Title: Protein content of zebrafish larval trunk segments spanning a spinal cord lesion site and matched uninjured controls (rows 1–476 of 5712)

Zebrafish larvae had their spinal cord fully transected at 3 days post-fertilization, a model in which axons regrow across the lesion and swimming recovers within about two days. Short pieces of trunk, about three somites long and centred on the lesion, were cut out at 1 and 2 days after injury, together with the same region from uninjured larvae of matching age. Each sample pooled tissue from many larvae. This page combines all these samples to show what such a trunk segment contains overall.

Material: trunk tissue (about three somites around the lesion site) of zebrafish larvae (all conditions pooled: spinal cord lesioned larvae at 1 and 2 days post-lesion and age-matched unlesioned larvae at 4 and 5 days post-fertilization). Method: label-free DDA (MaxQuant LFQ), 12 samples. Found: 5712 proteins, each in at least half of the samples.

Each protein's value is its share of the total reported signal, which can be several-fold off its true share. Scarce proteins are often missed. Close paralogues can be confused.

myhz1.2 (Myosin, heavy polypeptide 1.2, skeletal muscle): 2%; tnnc2 (Fast skeletal muscle troponin C): 1.6%; actc1b (Actin alpha cardiac muscle 1b): 1.5%; tpm4a (Tropomyosin 4a): 1.4%; si:ch211-113a14.11: 1.4%; mylz3 (Fast skeletal muscle myosin light polypeptide 3): 1.3%; pvalb2 (Parvalbumin-2): 1.3%; tpma (Tropomyosin alpha-1 chain): 1.3%; mylpfa (Myosin regulatory light chain 2, skeletal muscle isoform A): 1.3%; smyhc1 (Slow myosin heavy chain 1): 1.3%; myhb (Myosin, heavy chain b): 1.1%; pvalb1 (Parvalbumin 1): 0.99%; tnnt3b (Fast muscle troponin T isoform TnnT3b): 0.92%; si:dkey-108k21.23 (Histone H4): 0.9%; ckma (Creatine kinase, muscle a): 0.83%; cyt1 (Type I cytokeratin): 0.76%; myhz1.1 (Myosin, heavy polypeptide 1.1, skeletal muscle): 0.74%; myl1 (Myosin, light chain 1, alkali; skeletal, fast): 0.67%.
myhz1.3 (Myosin, heavy polypeptide 1.3, skeletal muscle): 0.66%; apoa2 (Apolipoprotein A-II): 0.65%; zgc:113984 (Histone H3.2): 0.64%; myh7bb (Myosin, heavy chain 7B, cardiac muscle, beta b): 0.63%; krt4 (Keratin 4): 0.52%; atp2a1 (Calcium-transporting ATPase): 0.48%; eef1a (Elongation factor 1-alpha): 0.46%; apoa1b (Apolipoprotein A-Ib): 0.43%; mylpfb (Myosin regulatory light chain 2, skeletal muscle isoform B): 0.43%; si:dkey-28b4.8 (Calcium-transporting ATPase): 0.42%; ak1 (Adenylate kinase isoenzyme 1): 0.41%; tubb4b (Tubulin beta chain): 0.38%; adsl (Adenylosuccinate lyase): 0.36%; apoa1a (Apolipoprotein A-Ia): 0.35%; myl10 (Myosin, light chain 10, regulatory): 0.34%; ttnb (Titin, tandem duplicate 1): 0.34%; pvalb4 (Parvalbumin 4): 0.32%; tnni2a.4 (Fast muscle troponin I): 0.3%.
atp5a1 (ATP synthase subunit alpha): 0.3%; ahnak (AHNAK nucleoprotein): 0.28%; atp5b (ATP synthase subunit beta): 0.28%; frem2a (FRAS1-related extracellular matrix 2a): 0.28%; calm1a (Calmodulin): 0.27%; nme3 (Nucleoside diphosphate kinase 3): 0.27%; actba (Actin, cytoplasmic 1): 0.27%; cyt1l (Type I cytokeratin, enveloping layer,-like): 0.27%; anxa4 (Annexin): 0.26%; rps27a (Ribosomal protein S27a): 0.26%; vdac2 (Vdac2 protein): 0.26%; slc25a5 (Solute carrier family 25 alpha, member 5): 0.25%; myl13 (Atrial myosin light chain): 0.25%; rplp1 (Ribosomal protein, large, P1): 0.24%; alg2 (ALG2 alpha-1,3/1,6-mannosyltransferase): 0.24%; mybphb (Myosin-binding protein Hb): 0.24%; krtt1c19e (Keratin type 1 c19e): 0.22%; ckmb (Ckmb protein): 0.22%.
bE1 (Embryonic 1 beta-globin): 0.22%; a2ml (Alpha-2-macroglobulin-like): 0.21%; rplp2l (Ribosomal protein, large P2,-like): 0.21%; rangap1b (Ran GTPase-activating protein 1b): 0.2%; neb (Nebulin): 0.19%; nme2b.2 (Nucleoside diphosphate kinase): 0.19%; calml4a (Calmodulin-like 4a): 0.19%; aldoab (Fructose-bisphosphate aldolase): 0.19%; ampd1 (AMP deaminase): 0.19%; cox4i1 (Cytochrome c oxidase subunit 4I1): 0.19%; si:ch211-113a14.18 (Histone H1): 0.18%; nsfa (Vesicle-fusing ATPase): 0.18%; krt8 (Keratin, type II cytoskeletal 8): 0.17%; dlst (Dihydrolipoamide S-succinyltransferase): 0.17%; ttna (Titin, tandem duplicate 2): 0.17%; icn (Protein S100): 0.17%; zgc:163061 (Histone H1): 0.17%; tpm3 (Tropomyosin 3): 0.16%.
cd81a (Tetraspanin): 0.16%; col12a1a (Collagen, type XII, alpha 1a): 0.16%; atp5h (ATP synthase subunit d, mitochondrial): 0.16%; tpm2 (Tropomyosin 2 (beta)): 0.16%; cenpj (Centromere protein J): 0.16%; cirbpa (Cold-inducible RNA-binding protein a): 0.16%; serbp1a (SERPINE1 mRNA binding protein 1): 0.15%; pfn1 (Profilin): 0.15%; atp5if1b (ATPase inhibitor B, mitochondrial): 0.15%; rpl18a (Large ribosomal subunit protein eL20): 0.15%; rps19 (Ribosomal protein S19): 0.14%; tpi1b (Triosephosphate isomerase B): 0.14%; srl (Sarcalumenin): 0.14%; vmhc (Myosin heavy chain 7): 0.14%; h2az2a (Histone H2A.V): 0.14%; ybx1 (Y-box-binding protein 1): 0.14%; psmc1a (Proteasome (Prosome, macropain) 26S subunit, ATPase, 1a): 0.13%; actn3a (Actinin alpha 3a): 0.13%.
eif5a (Eukaryotic translation initiation factor 5A-1): 0.13%; tnw (Tenascin N): 0.13%; acanb (Aggrecan b): 0.13%, found in 11 of 12; si:ch211-140m22.7 (ATP synthase peripheral stalk subunit F6, mitochondrial): 0.13%; vclb (Vinculin b): 0.13%; ankib1 (Ankyrin repeat and IBR domain-containing protein 1): 0.13%; ppiab (Peptidyl-prolyl cis-trans isomerase): 0.13%; cirbpb (Cold-inducible RNA-binding protein b): 0.13%; eef2b (Elongation factor 2b): 0.13%; rps25 (Small ribosomal subunit protein eS25): 0.13%; cfl1l (Cfl1 protein): 0.13%; mt-co2 (Cytochrome c oxidase subunit 2): 0.13%; cotl1 (Coactosin-like 1): 0.12%; icn2 (Protein S100): 0.12%; sec22ba (Vesicle-trafficking protein SEC22b-A): 0.12%; glud1b (Glutamate dehydrogenase 1): 0.12%; slc25a4 (Solute carrier family 25 (Mitochondrial carrier adenine nucleotide translocator), member 4): 0.12%; myh6 (Myosin, heavy chain 6, cardiac muscle, alpha): 0.12%.
rpl34 (Large ribosomal subunit protein eL34): 0.12%; stom (Stomatin): 0.12%; cacna1sa (Voltage-dependent L-type calcium channel subunit alpha): 0.12%; mdh2 (Malate dehydrogenase): 0.12%; cfl1 (Cofilin 1): 0.12%; pkmb (Pyruvate kinase): 0.12%; desma (Desmin a): 0.12%; ap3d1 (Adaptor-related protein complex 3 subunit delta 1): 0.12%; gstp1 (Glutathione S-transferase pi): 0.12%; obscnb (Obscurin, cytoskeletal calmodulin and titin-interacting RhoGEF b): 0.12%; tuba8l4 (Tubulin alpha chain): 0.12%; rpl3 (Ribosomal protein L3): 0.12%; atp5o (ATP synthase oligomycin sensitivity conferral protein): 0.12%; rps4x (Small ribosomal subunit protein eS4): 0.12%; rpsa (Small ribosomal subunit protein uS2): 0.11%; eno3 (Enolase 1, (Alpha)): 0.11%; rps23 (Ribosomal protein S23): 0.11%; rps3 (Ribosomal protein S3): 0.11%.
apoa4b.1 (Apolipoprotein A-IV b, tandem duplicate 1): 0.11%; hbae3 (Hemoglobin alpha embryonic-3): 0.11%; naca (Nascent polypeptide-associated complex subunit alpha): 0.11%; cox5aa (Cox5aa protein): 0.11%; actn4 (Actinin, alpha 4): 0.11%; OTTDARP00000001843 (Embryonic alpha globin e1): 0.11%; gapdh (Glyceraldehyde-3-phosphate dehydrogenase): 0.11%; tnnt2d (Troponin T2d, cardiac): 0.11%; eef1b2 (Eukaryotic translation elongation factor 1 beta 2): 0.11%; rpl13 (Large ribosomal subunit protein eL13): 0.11%; rpl24 (Large ribosomal subunit protein eL24): 0.11%; uacab (Uveal autoantigen with coiled-coil domains and ankyrin repeats b): 0.1%; rpl32 (Ribosomal protein L32): 0.1%; apobb.1 (Apolipoprotein Bb, tandem duplicate 1): 0.1%; eif4a1b (Eukaryotic translation initiation factor 4A, isoform 1B): 0.1%; idh2 (Isocitrate dehydrogenase (NADP(+)) 2): 0.1%; hnrnpa0l (Heterogeneous nuclear ribonucleoprotein A0,-like): 0.1%; tgfbi (Transforming growth factor, beta-induced): 0.1%.
bhmt (Betaine--homocysteine S-methyltransferase 1): 0.1%; rpl7a (60S ribosomal protein L7a): 0.1%; atp5c1 (ATP synthase subunit gamma): 0.1%; rps16 (Ribosomal protein S16): 0.099%; rpl22 (Ribosomal protein L22): 0.099%; hspa8 (Heat shock cognate 71 kDa protein): 0.099%; and3 (Actinodin3): 0.099%; rps13 (Ribosomal protein S13): 0.098%; aco2 (Aconitate hydratase, mitochondrial): 0.098%; col2a1a (Col2a1a protein): 0.098%; rpl10a (Large ribosomal subunit protein uL1): 0.097%; rpl31 (Ribosomal protein L31): 0.097%; rpl14 (Ribosomal protein L14): 0.096%; capzb (F-actin-capping protein subunit beta): 0.096%; LOC101882408 (Vimentin-related 1): 0.096%; postnb (Periostin): 0.096%; rpl13a (Ribosomal protein L13a): 0.095%; col1a1a (Collagen, type I, alpha 1a): 0.095%.
rpl27 (Large ribosomal subunit protein eL27): 0.095%; col5a3b (Collagen, type V, alpha 3b): 0.094%; khdrbs1a (KH domain-containing, RNA-binding, signal transduction-associated 1a): 0.092%; krt18 (Keratin, type I cytoskeletal 18): 0.092%; prdx2 (Peroxiredoxin): 0.092%; and1 (Actinodin1): 0.092%; pcnt (Pericentrin): 0.092%; smchd1 (Structural maintenance of chromosomes flexible hinge domain-containing 1): 0.092%; rps14 (Ribosomal protein S14): 0.091%; and2 (Actinodin2): 0.091%; myh10 (Myosin, heavy chain 10, non-muscle): 0.091%; sncga (Gamma1b-synuclein): 0.091%; atp1a1a.4 (Sodium/potassium-transporting ATPase subunit alpha): 0.091%; ckmt2b (Ckmt2 protein): 0.091%; fabp3 (Fatty acid-binding protein 3, muscle and heart): 0.09%; rpl36 (Large ribosomal subunit protein eL36): 0.09%; ywhaz (Tyrosine 3-monooxygenase/tryptophan 5-monooxygenase activation protein, zeta polypeptide): 0.089%; rpl21 (Ribosomal protein L21): 0.089%.
col12a1b (Collagen, type XII, alpha 1b): 0.089%; rps2 (Ribosomal protein S2): 0.089%; rps18 (Small ribosomal subunit protein uS13): 0.089%; zgc:114188 (Small ribosomal subunit protein eS17): 0.088%; rpl4 (Ribosomal protein L4): 0.088%; hnrnpabb (Heterogeneous nuclear ribonucleoprotein A/Bb): 0.088%; tnnt3a (Fast skeletal muscle troponin T): 0.088%; si:ch73-366l1.5 (FILIA-N KH-like domain-containing protein): 0.087%; ldb3b (LIM domain-binding 3b): 0.087%; A0A2R8Q449 (Uncharacterized protein): 0.087%; rpl23a (Ribosomal protein L23a): 0.087%; rpl8 (Large ribosomal subunit protein uL2): 0.086%; col1a1b (Collagen, type I, alpha 1b): 0.086%; myl6 (Myosin, light chain 6, alkali, smooth muscle and non-muscle): 0.086%; ngs (Notochord granular surface): 0.086%; calua (Calumenin-A): 0.086%; hnrnpaba (Heterogeneous nuclear ribonucleoprotein A/B): 0.086%; cav3 (Caveolin): 0.086%.
myom2a (Myomesin 2a): 0.085%; camk2d1 (Calcium/calmodulin-dependent protein kinase type II delta 1 chain): 0.085%; apoc2 (Apolipoprotein C-II): 0.085%; p4hb (Protein disulfide-isomerase): 0.085%; hapln1b (Hyaluronan and proteoglycan link protein 1): 0.084%; ywhabb (14-3-3 protein beta/alpha-B): 0.083%; ldhba (L-lactate dehydrogenase B-A chain): 0.083%; hsp90ab1 (Heat shock protein HSP 90-beta): 0.083%; fetub (Fetuin B): 0.081%; rpl6 (Ribosomal protein L6): 0.081%; ruvbl2 (RuvB-like 2): 0.081%; cox6c (Cytochrome c oxidase subunit 6C): 0.081%; rps11 (Ribosomal protein S11): 0.081%; zgc:86599 (Zgc:86599): 0.08%; pleca (Plectin a): 0.079%; rps9 (Ribosomal protein S9): 0.079%; slc25a6 (Solute carrier family 25 (Mitochondrial carrier adenine nucleotide translocator), member 6): 0.079%; rps7 (Small ribosomal subunit protein eS7): 0.078%.
rplp0 (60S acidic ribosomal protein P0): 0.078%; rpl35 (Large ribosomal subunit protein uL29): 0.078%; krt5 (Keratin 5): 0.077%; reep5 (Receptor expression-enhancing protein 5): 0.077%; arhgdia (Rho GDP dissociation inhibitor (GDI) alpha): 0.077%; tuba1b (Tubulin alpha chain): 0.077%; rps12 (40S ribosomal protein S12): 0.077%; rpl12 (60S ribosomal protein L12): 0.077%; tpt1 (Translationally-controlled tumor protein homolog): 0.076%; rpl36a (Large ribosomal subunit protein eL42): 0.076%; kalrna (Kalirin RhoGEF kinase a): 0.076%, found in 11 of 12; casq1a (Calsequestrin): 0.076%; rps6 (40S ribosomal protein S6): 0.075%; nap1l4a (Nucleosome assembly protein 1-like 4a): 0.075%; hcfc1b (Host cell factor C1b): 0.075%; hspd1 (Heat shock 60 protein 1): 0.075%; blmh (Bleomycin hydrolase): 0.075%; rps3a (Small ribosomal subunit protein eS1): 0.075%.
abcf1 (ATP-binding cassette, sub-family F (GCN20), member 1): 0.074%; rpl5a (Ribosomal protein L5a): 0.074%; rps24 (40S ribosomal protein S24): 0.074%; dmd (Dystrophin): 0.073%; rpl11 (60S ribosomal protein L11): 0.073%; tnnc1b (Slow-specific troponin C): 0.073%; spna2 (Spectrin alpha, non-erythrocytic 1): 0.073%; atp5j (ATP synthase-coupling factor 6, mitochondrial): 0.073%; myoz1b (Myozenin 1b): 0.072%; rpl35a (Ribosomal protein L35a): 0.072%; krt17 (Keratin 91): 0.072%; rtn1a (Reticulon): 0.071%; fabp6 (Fatty acid-binding protein 6, ileal (gastrotropin)): 0.071%; sod1 (Superoxide dismutase [Cu-Zn]): 0.071%; hspe1 (Heat shock 10 protein 1): 0.071%; rpl10 (Large ribosomal subunit protein uL16): 0.07%; rps8 (Small ribosomal subunit protein eS8): 0.07%; fkbp1aa (Peptidylprolyl isomerase): 0.069%.
si:dkey-183i3.5 (Si:dkey-183i3.5): 0.068%; cox6a1 (Cytochrome c oxidase subunit): 0.068%; cki (Keratin 92): 0.068%; nnt (Nicotinamide nucleotide transhydrogenase): 0.067%; parp3: 0.067%; mccc1 (Methylcrotonoyl-CoA carboxylase 1 (alpha)): 0.067%; suclg1 (Succinate--CoA ligase): 0.067%; ywhaba (14-3-3 protein beta/alpha-A): 0.067%; MLC3SM (Myosin light chain alkali, smooth-muscle isoform): 0.067%; hnrnpa1b (Heterogeneous nuclear ribonucleoprotein A1b): 0.067%; rps15a (Small ribosomal subunit protein uS8): 0.066%; A0A286YAW8 (WD_REPEATS_REGION domain-containing protein): 0.066%; fn1b (Fibronectin 1b): 0.066%; vdac3 (Voltage-dependent anion channel 3): 0.066%; cs (Citrate synthase): 0.066%; A0A2R8RWG9 (Uncharacterized protein): 0.065%; got2b (Aspartate aminotransferase): 0.065%; psmd11b (26S proteasome non-ATPase regulatory subunit 11B): 0.065%.
adss1 (Adenylosuccinate synthetase isozyme 1): 0.065%; igf2bp1 (Insulin-like growth factor 2 mRNA-binding protein 1): 0.065%; rpl7 (Ribosomal protein L7): 0.065%; cdc42bpaa (Non-specific serine/threonine protein kinase): 0.065%, found in 11 of 12; ran (GTP-binding nuclear protein Ran): 0.065%; hsp90b1 (Chaperone protein GP96): 0.065%; eno1a (Enolase 1, (Alpha)): 0.064%; rpl17 (Ribosomal protein L17): 0.064%; gnb2l1 (Small ribosomal subunit protein RACK1): 0.064%; timeless (Timeless circadian clock): 0.063%; cavin4a (Caveolae-associated protein 4a): 0.063%; actn3b (Actinin alpha 3b): 0.063%; hmgb2a (High mobility group box 2a): 0.063%; cast (Calpastatin): 0.063%; bin1b (Bridging integrator 1b): 0.062%; tnni2b.2 (Troponin I type 2b (skeletal, fast), tandem duplicate 2): 0.062%; si:ch211-79l17.1: 0.062%; slc25a3b (Solute carrier family 25 member 3b): 0.062%.
ywhae1 (Tyrosine 3-monooxygenase/tryptophan 5-monooxygenase activation protein, epsilon polypeptide 1): 0.062%; elp3 (Elongator complex protein 3): 0.061%; rpl15 (Ribosomal protein L15): 0.061%; histh1l (Histone H1-like): 0.061%; zgc:171772 (60S ribosomal protein L37a): 0.061%; acsl1b (Acyl-CoA synthetase long chain family member 1b): 0.061%; rps26 (40S ribosomal protein S26): 0.06%; aep1 (Aerolysin-like protein): 0.06%; gdi2 (Rab GDP dissociation inhibitor): 0.06%; pgk1 (Phosphoglycerate kinase): 0.06%; exoc5 (Exocyst complex component 5): 0.06%; si:dkeyp-89c11.3 (Acyl-CoA thioesterase 15): 0.059%; fh (Fumarate hydratase, mitochondrial): 0.059%; rpl9 (Ribosomal protein L9): 0.059%; acat1 (Acetyl-CoA acetyltransferase, mitochondrial): 0.058%; atp5l (ATP synthase subunit): 0.058%; myhz2 (Myosin, heavy polypeptide 2, fast muscle-specific): 0.058%; gyg1a (Glycogenin 1): 0.058%.
myom1b (Myomesin 1b): 0.058%; zgc:56235 (Non-selective voltage-gated ion channel VDAC3): 0.057%; hspa5 (Heat shock protein 5): 0.057%; fndc3a (Fibronectin type III domain-containing 3A): 0.057%, found in 11 of 12; hsp90a.1 (Heat shock protein HSP 90-alpha 1): 0.057%; smyhc2 (Slow myosin heavy chain 2): 0.056%; tnni1al (Troponin 1): 0.056%; ogdha (Oxoglutarate (alpha-ketoglutarate) dehydrogenase a (lipoamide)): 0.056%; pdia4 (Protein disulfide-isomerase A4): 0.056%; ncl (Nucleolin): 0.055%; vdac1 (Vdac1 protein): 0.055%; ppiaa (Peptidyl-prolyl cis-trans isomerase): 0.055%; dldh (Dihydrolipoyl dehydrogenase): 0.054%; abracl (Costars family protein ABRACL): 0.054%; rtn3 (Reticulon): 0.054%; cct5 (Chaperonin-containing TCP1, subunit 5 (epsilon)): 0.054%; kntc1 (Kinetochore-associated 1): 0.053%, found in 10 of 12; c1qbp (Complement component 1, q subcomponent-binding protein): 0.053%.
hnrnpa1a (Heterogeneous nuclear ribonucleoprotein A1a): 0.053%; rpl30 (Ribosomal protein L30): 0.052%; rpl5b (Ribosomal protein L5b): 0.052%; dera (Deoxyribose-phosphate aldolase (putative)): 0.052%; canx (Calnexin): 0.052%; rps5 (Ribosomal protein S5): 0.052%; LOC101882042 (Uncharacterized protein): 0.051%; pvalb3 (Parvalbumin 3): 0.051%; A0A2R8PVJ3 (WD repeat domain 1): 0.051%; mybpha (Myosin-binding protein Ha): 0.051%; cpdp (Deoxyribodipyrimidine photo-lyase): 0.051%; eppk1 (Epiplakin 1): 0.05%; npm1a (Nucleophosmin 1a): 0.05%; sptbn1 (Spectrin beta chain): 0.05%; mtpn (Myotrophin): 0.05%; smarca5 (SWI/SNF-related, matrix-associated, actin-dependent regulator of chromatin, subfamily a, member 5): 0.05%; ttc38 (Tetratricopeptide repeat protein 38): 0.05%; calr (Calreticulin): 0.05%.
pdhb (Pyruvate dehydrogenase E1 component subunit beta): 0.05%; myom1a (Myomesin 1a (skelemin)): 0.049%; alyref (Aly/REF export factor): 0.049%; eef1g (Elongation factor 1-gamma): 0.049%; snd1 (Staphylococcal nuclease domain-containing protein 1): 0.049%; evpla (Envoplakin a): 0.049%; uqcrb (Cytochrome b-c1 complex subunit 7): 0.049%; rpl26 (ATPase H+ transporting V0 subunit e1): 0.049%; rab41 (RAB41, member RAS oncogene family): 0.049%; tubb2b (Tubulin beta chain): 0.049%; zgc:77086 (Protein disulfide-isomerase): 0.048%; LOC792966 (Carboxypeptidase): 0.048%; uqcrq (Ubiquinol-cytochrome c reductase, complex III subunit VII): 0.048%; flot2a (Flotillin-2a): 0.048%; lgals3l (Galectin): 0.048%; txn (Thioredoxin): 0.048%; pygma (Alpha-1,4 glucan phosphorylase): 0.048%; tnnt2e (Novel slow skeletal troponin T family protein): 0.047%.
atp2a1l (Calcium-transporting ATPase): 0.047%; setb (SET nuclear proto-oncogene b): 0.047%; pdha1a (Pyruvate dehydrogenase E1 component subunit alpha): 0.047%; rtn4a (Reticulon): 0.047%; cct2 (Chaperonin-containing TCP1, subunit 2 (beta)): 0.047%; hsd17b10 (Hsd17b10 protein): 0.046%; adi1 (Acireductone dioxygenase): 0.046%; zgc:110425: 0.046%; pdcd5 (Programmed cell death 5): 0.046%; klhl31 (Kelch-like protein 31): 0.046%; myh9a (Myosin, heavy chain 9a, non-muscle): 0.046%; rps10 (Ribosomal protein S10): 0.045%; gfap (Glial fibrillary acidic protein): 0.045%; matn3a (Matn3a protein): 0.045%; igfn1.3 (Immunoglobulin-like and fibronectin type III domain-containing 1, tandem duplicate 3): 0.045%; anp32a (Acidic leucine-rich nuclear phosphoprotein 32 family member A): 0.045%; banf1 (Barrier-to-autointegration factor): 0.045%; immt (MICOS complex subunit MIC60): 0.045%.
etfa (Electron transfer flavoprotein subunit alpha): 0.045%; gcat (Glycine C-acetyltransferase): 0.045%; krt15 (Keratin 15): 0.045%; hspa9 (Heat shock protein 9): 0.045%; cct4 (T-complex protein 1 subunit delta): 0.045%; hnrnpa0b (Heterogeneous nuclear ribonucleoprotein A0b): 0.045%; ube2na (Ube2n protein): 0.045%; matn4 (Matrilin 4): 0.045%; eef1db (Elongation factor-1, delta, b): 0.044%; ldha (L-lactate dehydrogenase A chain): 0.044%; adh5 (S-(hydroxymethyl)glutathione dehydrogenase): 0.044%; tnc (Tenascin C): 0.044%; ppib (Peptidyl-prolyl cis-trans isomerase): 0.044%; dnm1a (Dynamin 1a): 0.044%; uqcrc1 (Ubiquinol-cytochrome c reductase core protein 1): 0.044%; atp1b1a (Sodium/potassium-transporting ATPase subunit beta): 0.044%; snap25a (Synaptosomal-associated protein 25-A): 0.044%; ahcy (Adenosylhomocysteinase): 0.044%.
cct6a (Chaperonin-containing TCP1, subunit 6A (zeta 1)): 0.044%; calr3b (Calreticulin): 0.044%; tktb (Tkt protein): 0.044%; eif5a2 (Eukaryotic translation initiation factor 5A): 0.044%; zgc:136930: 0.044%; rpl19 (Large ribosomal subunit protein eL19): 0.044%; osbpl9 (Oxysterol-binding protein): 0.044%; apoeb (Apolipoprotein Eb): 0.043%; eif4a1a (Eukaryotic translation initiation factor 4A, isoform 1A): 0.043%; LOC100001114 (Microtubule-associated protein): 0.043%; rab11ba (RAB11B, member RAS oncogene family, a): 0.043%; psma5 (Proteasome subunit alpha type): 0.043%; aldoaa (Fructose-bisphosphate aldolase): 0.043%; synm (Synemin, intermediate filament protein): 0.043%; ssb (Sjogren syndrome antigen B (Autoantigen La)): 0.042%; cap1 (Adenylyl cyclase-associated protein): 0.042%; cst14b.1 (Cystatin 14b, tandem duplicate 1): 0.042%; rps15 (Ribosomal protein S15): 0.042%.
pgam2 (Phosphoglycerate mutase): 0.042%; znf346 (Zinc finger protein 346): 0.042%; rpl18 (Ribosomal protein L18): 0.042%; ssr4 (Signal sequence receptor, delta): 0.042%; prdx3 (Peroxiredoxin 3): 0.042%; dye (Nuclear pore complex protein Nup93): 0.042%; anxa1c (Annexin): 0.042%; slc25a12 (Solute carrier family 25 member 12): 0.042%; arf1l (ADP-ribosylation factor 1): 0.042%; afp4 (Antifreeze protein type IV): 0.042%; evplb (Envoplakin b): 0.042%; krt97 (Keratin 97): 0.042%; myof (Myoferlin): 0.042%; aldh2.2 (Aldehyde dehydrogenase 2 family member, tandem duplicate 2): 0.042%; atp1a2a (Sodium/potassium-transporting ATPase subunit alpha): 0.042%; pdlim7 (PDZ and LIM domain protein 7): 0.041%; calr3a (Calreticulin): 0.041%; gpt2l (Alanine aminotransferase 2-like): 0.041%.
ckbb (Brain-subtype creatine kinase): 0.041%; aak1b (AP2-associated kinase 1b): 0.041%; sucla2 (Succinate--CoA ligase): 0.041%; dctn2 (Dynactin subunit 2): 0.041%; capza1b (F-actin-capping protein subunit alpha): 0.041%; fabp7a (Brain-type fatty acid-binding protein): 0.04%; zgc:174935: 0.04%; srsf5a (Serine and arginine-rich-splicing factor 5a): 0.04%; ptrfb (Caveolae-associated protein 1b): 0.04%; uqcrfs1 (Cytochrome b-c1 complex subunit Rieske, mitochondrial): 0.04%; itga1 (Integrin, alpha 1): 0.04%; hspg2 (Heparan sulfate proteoglycan 2): 0.04%; lmnb2 (Lamin B2): 0.04%; rplp2 (Ribosomal protein, large P2): 0.04%; efhd2 (EF-hand domain family, member D2): 0.04%; hmgb2b (High mobility group box 2b): 0.039%; ola1 (Obg-like ATPase 1): 0.039%; cct8 (Chaperonin-containing TCP1, subunit 8 (theta)): 0.039%.
cst14a.2 (Cystatin 14a, tandem duplicate 2): 0.039%; hadhb (Hydroxyacyl-CoA dehydrogenase trifunctional multienzyme complex subunit beta): 0.039%; smyd1a (SET and MYND domain-containing 1a): 0.039%; clip2 (CAP-GLY domain-containing linker protein 2): 0.039%; aldh7a1 (Aldehyde dehydrogenase 7 family, member A1): 0.039%; anxa1a (Annexin): 0.039%; eif3ba (Eukaryotic translation initiation factor 3 subunit B): 0.039%; elavl1 (ELAV-like protein): 0.039%; s100a10b (Protein S100): 0.039%; got1 (Aspartate aminotransferase): 0.039%; pdia3 (Protein disulfide-isomerase): 0.039%; ddx39ab (DEAD (Asp-Glu-Ala-Asp) box polypeptide 39Ab): 0.038%; rbm4.3 (RNA-binding motif protein 4.3): 0.038%; arl1 (ADP-ribosylation factor-like 1): 0.038%; anxa2a (Annexin): 0.038%; hmgn2 (High mobility group nucleosomal-binding domain 2): 0.038%; col11a1a (Collagen, type XI, alpha 1a): 0.038%; skic8 (Superkiller complex protein 8): 0.038%.
rpl23 (Large ribosomal subunit protein uL14): 0.038%; dynll1 (Dynein light chain): 0.038%; ndufs4 (NADH dehydrogenase [ubiquinone] iron-sulfur protein 4, mitochondrial): 0.038%; col1a2 (Collagen, type I, alpha 2): 0.038%; myh9b (Myosin, heavy chain 9b, non-muscle): 0.038%; gsnb (Gelsolin b): 0.038%; me2 (Malic enzyme): 0.038%; pck2 (Phosphoenolpyruvate carboxykinase 2 (mitochondrial)): 0.038%.

Fast and slow skeletal muscle proteins lead the list, including myosin heavy and light chains, troponins, tropomyosins, parvalbumins and muscle creatine kinase, because body-wall muscle makes up most of a larval trunk and the spinal cord is only a small part of it. Keratins from the skin and apolipoproteins A-I and A-II, which circulate in larval blood, are also prominent. Neural proteins therefore rank low, and they are diluted by surrounding tissue.